ILF3 – Interleukin enhancer-binding factor 3 in Homo sapiens (entries 1 to 264 of 1321)

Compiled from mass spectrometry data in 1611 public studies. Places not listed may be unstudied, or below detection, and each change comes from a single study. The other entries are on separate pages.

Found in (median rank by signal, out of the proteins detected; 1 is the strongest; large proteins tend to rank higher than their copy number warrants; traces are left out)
- D283 Med cells — rank 35 of 9600 (1 study)
- SK-N-BE(2) cells (Homo sapiens with Human alphaherpesvirus 3) — rank 35 of 5600 (1 study)
- cortical plate — rank 24 of 2600 (1 study)
- 293T cells (Homo sapiens with Severe acute respiratory syndrome coronavirus 2) — rank 51 of 7600 (1 study)
- TEX cells — rank 49 of 6800 (1 study)
- ventricular zone — rank 31 of 2600 (1 study)
- NCI-H929 cells — rank 57 of 8500 (1 study)
- Flp-In T-REx 293 cells — rank 59 of 8300 (1 study)
- Expi293F cells — rank 38 of 3400 (1 study)
- LS180 cells — rank 69 of 11000 (1 study)
- OMM2.3 cells — rank 38 of 3300 (1 study)
- RD cells (Homo sapiens with Enterovirus A71) — rank 34 of 2600 (1 study)
- MEL202 R625G-DEG cells — rank 62 of 7900 (1 study)
- Merkel cell carcinoma xenograft tumor (Homo sapiens with Mus musculus) — rank 75 of 11000 (1 study)
- HFFF-TERT fibroblasts (Homo sapiens with Human betaherpesvirus 5) — rank 62 of 7000 (2 studies, 60 to 64)
- UT-7 cells — rank 57 of 5900 (1 study)
- naive pluripotent stem cells — rank 50 of 4300 (1 study)
- embryonic stem cells — rank 64 of 7100 (6 studies, 32 to 1200)
- cancer cell lines — rank 66 of 7300 (1 study)
- Ewing sarcoma xenograft tumors (Homo sapiens with Mus musculus) — rank 60 of 5600 (1 study)
- astrocytes (Homo sapiens with Human immunodeficiency virus 1 with Severe acute respiratory syndrome coronavirus 2) — rank 60 of 5600 (1 study)
- medulloblastoma — rank 72 of 7700 (2 studies, 65 to 78)
- proximal tubular epithelial cells — rank 67 of 6400 (1 study)
- ERα-CALUX cells — rank 58 of 4700 (1 study)
- CHME3 cells — rank 53 of 3800 (1 study)
- hESC-derived organoids — rank 73 of 7200 (1 study)
- acute myeloid leukemia cells — rank 57 of 4300 (1 study)
- KBM-7 cells — rank 78 of 7500 (1 study)
- MDA-MB-468 cells — rank 68 of 5600 (5 studies, 38 to 140)
- iPSC-derived neural cells — rank 83 of 8300 (1 study)
- HEL92.1.7 cells — rank 70 of 5800 (1 study)
- NALM-6 cells — rank 83 of 8100 (1 study)
- LM2 cells — rank 79 of 7400 (1 study)
- medulloblastoma tumor — rank 85 of 8300 (1 study)
- N/TERT-1 keratinocytes — rank 78 of 6900 (1 study)
- 1321N1 cells — rank 98 of 11000 (1 study)
- SF188 cells — rank 50 of 2800 (1 study)
- iPSC-derived neurons — rank 80 of 6600 (5 studies, 52 to 480)
- iPS cells — rank 57 of 3400 (5 studies, 31 to 260)
- fibroblasts (Homo sapiens with Human betaherpesvirus 5) — rank 82 of 6900 (1 study)
- LNCaP cells — rank 77 of 6000 (7 studies, 30 to 310)
- HFFF-TERT fibroblasts (Homo sapiens with human cytomegalovirus) — rank 76 of 5800 (1 study)
- cervical squamous cell carcinoma cells — rank 81 of 6300 (1 study)
- NB4 cells — rank 72 of 4900 (2 studies, 56 to 87)
- KG-1a cells — rank 80 of 6000 (1 study)
- peripheral blood leukocytes — rank 67 of 4100 (1 study)
- KYSE-270 cells — rank 96 of 8300 (1 study)
- 1BR3-hTERT cells — rank 91 of 7400 (1 study)
- 293T cells — rank 78 of 5400 (2 studies, 50 to 110)
- lentoid bodies — rank 100 of 8700 (1 study)
- TIG-3 cells — rank 88 of 6700 (1 study)
- renal proximal tubular epithelial cells — rank 94 of 7500 (1 study)
- urothelial cells — rank 94 of 7500 (1 study)
- OCI-Ly1 cells — rank 97 of 7900 (1 study)
- low-grade serous ovarian carcinoma cell lines — rank 81 of 5500 (1 study)
- urothelial cells (Homo sapiens with BK polyomavirus) — rank 95 of 7500 (1 study)
- renal proximal tubular epithelial cells (Homo sapiens with BK polyomavirus) — rank 97 of 7500 (1 study)
- iPSC-derived neuronal cells — rank 98 of 7600 (1 study)
- mammary epithelial and breast cancer cell lines — rank 74 of 4300 (1 study)
- SET-2 cells — rank 87 of 5900 (1 study)
- urothelial tumoroids — rank 70 of 3800 (1 study)
- embryoid bodies — rank 97 of 7200 (1 study)
- RH36 cells — rank 76 of 4300 (1 study)
- neurons — rank 89 of 5800 (1 study)
- myospheres — rank 59 of 2500 (1 study)
- BxPC-3 cells — rank 69 of 3300 (3 studies, 69 to 180)
- urothelial tumor cells — rank 73 of 3700 (1 study)
- SCC13 cells — rank 79 of 4400 (1 study)
- astrocytes (Homo sapiens with Severe acute respiratory syndrome coronavirus 2) — rank 90 of 5600 (1 study)
- 1411H cells — rank 55 of 2100 (1 study)
- pluripotent stem cell-derived neurons — rank 77 of 4100 (1 study)
- JeKo-1 cells — rank 90 of 5500 (1 study)
- OCI-AML5 cells — rank 93 of 5900 (1 study)
- iPSC-derived cardiac cells — rank 100 of 6800 (1 study)
- HEK293T cells (Homo sapiens with Severe acute respiratory syndrome coronavirus 2) — rank 89 of 5200 (1 study)
- BPH1 cells — rank 49 of 1600 (1 study)
- DKFZ-BT40 cells — rank 94 of 5600 (1 study)
- pancreatic cancer cells — rank 99 of 6300 (3 studies, 71 to 250)
- HCCLM3 cells — rank 96 of 5800 (1 study)
- NBL-S cells — rank 79 of 3900 (1 study)
- CD34+ hematopoietic stem/progenitor cells — rank 110 of 7000 (1 study)
- LNCaP-abl cells — rank 55 of 1900 (1 study)
- PeTa cells — rank 78 of 3700 (1 study)
- Burkitt lymphoma tumor — rank 90 of 4900 (1 study)
- Flp-In 293 cells — rank 110 of 7700 (1 study)
- skin tumor — rank 100 of 6500 (1 study)
- stem cell-derived cerebral organoids — rank 99 of 5600 (1 study)
- Panc 10.05 cells — rank 99 of 5500 (1 study)
- gastric cancer cell lines — rank 120 of 7500 (1 study)
- Hep3B2.1-7 cells — rank 110 of 6600 (1 study)
- HFFF-TERT fibroblasts — rank 110 of 6900 (2 studies, 90 to 140)
- EA.hy926 cells — rank 120 of 7900 (2 studies, 98 to 140)
- cultured cancer cells — rank 120 of 8300 (1 study)
- MOLT-4 cells — rank 100 of 5600 (2 studies, 85 to 120)
- internal thoracic artery endothelial cells — rank 75 of 3000 (1 study)
- MEG-01 cells — rank 120 of 7300 (2 studies, 61 to 170)
- A673 cells — rank 110 of 5900 (2 studies, 70 to 140)
- SU.86.86 cells — rank 120 of 7900 (1 study)
- OV231 cells — rank 120 of 7200 (1 study)
- RKO cells — rank 100 of 5200 (9 studies, middle half 87 to 140)
- HEK293 Flp-In cells — rank 130 of 8400 (1 study)
- pancreatic neuroendocrine neoplasm — rank 120 of 7000 (1 study)
- MD55A3 cells — rank 120 of 7700 (1 study)
- Hs 578T cells — rank 110 of 5600 (2 studies, 84 to 130)
- neural stem cells — rank 130 of 8400 (2 studies)
- ME-1 cells — rank 110 of 5800 (1 study)
- induced neurons — rank 110 of 5900 (5 studies, 44 to 470)
- RC-K8 cells — rank 130 of 7800 (1 study)
- WaGa cells (Homo sapiens with Merkel cell polyomavirus) — rank 92 of 4200 (1 study)
- B-ALL cells — rank 61 of 1800 (1 study)
- HFFF-TERT fibroblasts (Homo sapiens with Vaccinia virus) — rank 120 of 6900 (2 studies, 100 to 140)
- neural stem cell spheroids — rank 74 of 2600 (1 study)
- double-positive cells — rank 110 of 5800 (1 study)
- EOL-1 cells — rank 110 of 5900 (1 study)
- P12-ICHIKAWA cells — rank 84 of 3300 (1 study)
- JJN-3 cells — rank 130 of 8400 (1 study)
- induced pluripotent stem cells — rank 120 of 7000 (20 studies, middle half 78 to 200)
- KMS-34 cells — rank 100 of 4700 (1 study)
- peripheral blood leukemia cells — rank 110 of 5600 (3 studies, 100 to 130)
- naive T cells — rank 110 of 5400 (1 study)
- LS1034 cells — rank 130 of 7900 (1 study)
- HFF-1 cells (Homo sapiens with Human betaherpesvirus 5) — rank 110 of 5100 (1 study)
- RS4;11 cells — rank 110 of 5800 (1 study)
- HSMM-C3 cells — rank 96 of 4100 (1 study)
- TT cells — rank 140 of 8100 (1 study)
- SW48 cells — rank 88 of 3400 (1 study)
- DKFZ-BT66 cells — rank 120 of 5700 (1 study)
- HaCaT cells (Homo sapiens with Human alphaherpesvirus 1) — rank 120 of 5800 (1 study)
- fibroblasts (Homo sapiens with human cytomegalovirus) — rank 120 of 6600 (1 study)
- iPSC-derived podocytes — rank 89 of 3400 (1 study)
- GSC456 glioblastoma stem cells — rank 130 of 7000 (1 study)
- LUHMES cells — rank 110 of 4700 (2 studies, 80 to 130)
- PL-21 cells — rank 120 of 5700 (1 study)
- MM6 cells — rank 120 of 5900 (1 study)
- NLF cells — rank 94 of 3600 (1 study)
- T-ALL cells — rank 110 of 4800 (2 studies)
- SK-MEL-28 cells — rank 130 of 7000 (2 studies, 110 to 150)
- spleen — rank 91 of 3200 (1 study)
- fibroblasts (Homo sapiens with Murine respirovirus) — rank 140 of 7300 (1 study)
- Ewing sarcoma cells — rank 140 of 7300 (1 study)
- tumor pericytes — rank 120 of 5600 (1 study)
- iPSC-derived myoblasts — rank 120 of 5700 (1 study)
- ABC-1 cells — rank 93 of 3300 (1 study)
- testis — rank 100 of 3900 (2 studies, 71 to 130)
- GP2d cells — rank 130 of 6200 (1 study)
- 2102Ep cells — rank 92 of 3200 (1 study)
- HAP1 cells — rank 140 of 7100 (11 studies, middle half 86 to 160)
- C-28/I2 cells — rank 100 of 3800 (1 study)
- BE(2)-C cells — rank 120 of 5400 (2 studies, 70 to 180)
- COR-L24 cells — rank 150 of 8500 (1 study)
- tumor — rank 130 of 6200 (1 study)
- SKOV3-IP1 cells — rank 130 of 6300 (1 study)
- Patu-T cells — rank 88 of 2800 (1 study)
- cultured breast cell line — rank 140 of 6900 (1 study)
- T2 cells — rank 120 of 4700 (1 study)
- peripheral blood AML blasts — rank 130 of 5500 (1 study)
- osteosarcoma cells — rank 140 of 7100 (1 study)
- thymus — rank 94 of 3100 (1 study)
- MOLM-13 cells — rank 130 of 5800 (3 studies, 100 to 430)
- PEER cells — rank 100 of 3400 (1 study)
- endothelial colony forming cells — rank 160 of 8300 (1 study)
- 451Lu cells — rank 110 of 4000 (1 study)
- Huh7 cells (Homo sapiens with Severe acute respiratory syndrome coronavirus 2) — rank 130 of 5900 (2 studies, 110 to 160)
- SD-1 cells — rank 130 of 5700 (1 study)
- WM239A cells — rank 150 of 7200 (1 study)
- pericytes — rank 140 of 6500 (1 study)
- telencephalic organoids — rank 140 of 5900 (1 study)
- SH-SY5Y cells — rank 150 of 7100 (16 studies, middle half 100 to 180)
- SW480 and SW620 cells — rank 110 of 3700 (1 study)
- kidney tubular epithelial cells — rank 170 of 9200 (1 study)
- CD4+CCR6+ T cells — rank 130 of 5000 (1 study)
- HFFF2 cells (Homo sapiens with Human betaherpesvirus 5) — rank 150 of 6800 (1 study)
- HEK293T cells — rank 120 of 4700 (50 studies, middle half 71 to 200)
- PEO1 cells — rank 140 of 6300 (1 study)
- PLB-985 cells — rank 140 of 5900 (1 study)
- neural progenitor cells — rank 140 of 5700 (5 studies, 44 to 300)
- Mono-Mac-6 cells — rank 140 of 6000 (1 study)
- endothelial cells — rank 95 of 2700 (2 studies, 74 to 120)
- brain endothelial cells — rank 170 of 8500 (1 study)
- giant cell tumor of bone cells — rank 160 of 7000 (1 study)
- SKM-1 cells — rank 140 of 6000 (1 study)
- MDA-MB-435 cells — rank 85 of 2000 (1 study)
- PC-3 and PC-3M cells — rank 98 of 2600 (1 study)
- induced regulatory T cells — rank 110 of 3500 (1 study)
- HEK293 cells — rank 140 of 5100 (52 studies, middle half 91 to 230)
- 92-1 cells — rank 100 of 2900 (1 study)
- CD34+ bone marrow cells — rank 120 of 4100 (1 study)
- cortical organoids — rank 140 of 4800 (5 studies, 90 to 180)
- KARPAS-45 cells — rank 110 of 3400 (1 study)
- pericytes (Homo sapiens with Human immunodeficiency virus 1 with Severe acute respiratory syndrome coronavirus 2) — rank 160 of 6500 (1 study)
- brainstem organoids — rank 110 of 3000 (1 study)
- cerebral organoids — rank 140 of 5400 (9 studies, middle half 98 to 150)
- A549-hACE2 cells (Homo sapiens with Severe acute respiratory syndrome coronavirus 2) — rank 160 of 6700 (1 study)
- MKL-1 cells (Homo sapiens with Merkel cell polyomavirus) — rank 120 of 3900 (1 study)
- HBLAK cells — rank 98 of 2400 (1 study)
- pericytes (Homo sapiens with Severe acute respiratory syndrome coronavirus 2) — rank 160 of 6500 (1 study)
- SK-N-SH cells (Homo sapiens with Severe acute respiratory syndrome coronavirus 2) — rank 140 of 4600 (1 study)
- A549-hACE2 cells — rank 160 of 6700 (1 study)
- stem cell-derived islets — rank 140 of 4700 (1 study)
- RPMI-8226 cells — rank 140 of 4900 (3 studies, 130 to 200)
- ALL-SIL cells — rank 120 of 3300 (1 study)
- UPMM3 cells — rank 120 of 3200 (1 study)
- LGG275 astrocytoma cells — rank 150 of 5300 (1 study)
- KG-1 cells — rank 160 of 6000 (1 study)
- differentiated neural progenitor cells — rank 160 of 5900 (1 study)
- glioma stem cells — rank 170 of 7000 (3 studies, 110 to 6000)
- lung endothelial cells — rank 190 of 8500 (1 study)
- HPB-ALL cells — rank 120 of 3200 (1 study)
- umbilical cord blood — rank 97 of 2200 (1 study)
- SW480 cells — rank 170 of 6500 (9 studies, middle half 130 to 320)
- HepAD38 cells — rank 140 of 4400 (1 study)
- U937 cells — rank 150 of 5400 (6 studies, 120 to 1400)
- liver sinusoidal endothelial cells — rank 170 of 6800 (1 study)
- Caco-2 cells (Homo sapiens with Severe acute respiratory syndrome coronavirus 2) — rank 150 of 5100 (4 studies, 120 to 160)
- iPSC-derived retinal pigment epithelium — rank 180 of 7600 (1 study)
- kidney organoids — rank 130 of 3800 (2 studies, 120 to 140)
- SIG-M5 cells — rank 160 of 5800 (1 study)
- SeAx cells — rank 120 of 3500 (1 study)
- kidney endothelial cells — rank 200 of 8500 (1 study)
- HK-2 cells (Homo sapiens with Severe acute respiratory syndrome coronavirus 2) — rank 140 of 4300 (1 study)
- KM12L4a cells — rank 160 of 5600 (1 study)
- iPSC-derived cardiomyocytes — rank 150 of 4600 (8 studies, middle half 90 to 270)
- prostate cancer cells — rank 140 of 4500 (4 studies, 41 to 250)
- SK-N-SH cells — rank 120 of 3300 (1 study)
- SQ20B cells — rank 120 of 3200 (1 study)
- ML-2 cells — rank 160 of 5800 (1 study)
- SNU-423 cells — rank 180 of 6600 (1 study)
- HCT116 cells — rank 150 of 4900 (33 studies, middle half 120 to 200)
- IMR-32 cells — rank 120 of 3200 (1 study)
- UPMD2 cells — rank 120 of 3200 (1 study)
- SNU-C5 cells (Homo sapiens with Escherichia coli) — rank 210 of 9100 (1 study)
- memory T cells — rank 160 of 5500 (1 study)
- MIA PaCa-2 cells — rank 160 of 5100 (13 studies, middle half 140 to 200)
- Kasumi-1 cells — rank 140 of 4200 (3 studies, 140 to 1100)
- NT2-D1 cells — rank 150 of 4800 (1 study)
- liver endothelial cells — rank 200 of 8400 (1 study)
- CCRF-CEM cells — rank 130 of 3600 (1 study)
- NCI-H1568 cells — rank 190 of 7200 (1 study)
- A2780 cells — rank 170 of 6100 (4 studies, 110 to 340)
- trophectoderm-like cells — rank 210 of 8600 (1 study)
- U1 cells (Homo sapiens with Human immunodeficiency virus 1) — rank 180 of 6400 (1 study)
- olfactory neuroepithelial cells — rank 120 of 2900 (1 study)
- PC-3 cells — rank 160 of 5200 (9 studies, middle half 120 to 180)
- A431/CCKBR cells — rank 130 of 3500 (1 study)
- T-REx-293 cells — rank 190 of 7100 (2 studies, 110 to 270)
- A549 cells (Homo sapiens with Influenza A virus) — rank 190 of 7100 (4 studies, 140 to 300)
- A549 cells (Homo sapiens with Human adenovirus C serotype 5) — rank 170 of 5600 (1 study)
- A375 cells — rank 170 of 5500 (15 studies, middle half 100 to 220)
- HSB-2 cells — rank 130 of 3300 (1 study)
- NB1 cells — rank 210 of 8300 (2 studies, 110 to 310)
- H9 embryonic stem cells — rank 150 of 4600 (1 study)
- iPSC-derived astrocytes (Homo sapiens with JC polyomavirus) — rank 200 of 7600 (1 study)
- RD cells — rank 200 of 7700 (2 studies, 100 to 300)
- OECM-1 cells — rank 190 of 6700 (1 study)
- pancreatic duct-like organoids — rank 160 of 5200 (2 studies, 130 to 200)
- SNU-C5 cells — rank 200 of 8000 (1 study)
- GAMG cells — rank 190 of 7000 (2 studies, 180 to 200)
- Mast97 cells — rank 220 of 8700 (1 study)
- iPSC-derived dopaminergic neurons — rank 220 of 8800 (1 study)
- AC16 cells (Homo sapiens with Severe acute respiratory syndrome coronavirus 2) — rank 150 of 4400 (1 study)
- mesangial cells — rank 190 of 6800 (1 study)
- trophoblast stem cells — rank 170 of 5200 (2 studies, 120 to 220)
- Ramos cells — rank 160 of 4500 (5 studies, 120 to 290)
- cardiac endothelial cells — rank 220 of 8400 (1 study)